# Ixodes ricinus A0A0K8R7E5, Putative dna replication factor/protein phosphatase inhibitor set/spr-2

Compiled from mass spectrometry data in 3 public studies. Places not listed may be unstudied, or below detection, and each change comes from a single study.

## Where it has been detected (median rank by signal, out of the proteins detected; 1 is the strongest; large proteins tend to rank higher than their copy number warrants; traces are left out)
* eggs; rank 83 of 210 (1 study)
* midgut; rank 450 of 800 (1 study)

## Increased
* midgut of adult female Ixodes ricinus ticks | 11 days after detachment vs unfed | 9.3x (n=3)